# A0A287AUR4 (Ig-like domain-containing protein), Sus scrofa

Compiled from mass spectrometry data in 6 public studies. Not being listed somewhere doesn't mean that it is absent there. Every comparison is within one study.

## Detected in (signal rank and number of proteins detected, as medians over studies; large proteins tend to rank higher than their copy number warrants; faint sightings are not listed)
- blood serum: no. 89 of 320 (1 study)
- cerebrospinal fluid: no. 480 of 740 (1 study)
- skeletal muscle: no. 1300 of 3000 (1 study)
- pituitary gland: no. 3800 of 6400 (1 study)
- pancreas: no. 4100 of 6000 (1 study)

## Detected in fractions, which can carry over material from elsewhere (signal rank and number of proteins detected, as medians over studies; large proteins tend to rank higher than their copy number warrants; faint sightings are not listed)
- blood plasma, depleted of abundant proteins: no. 73 of 1100 (1 study)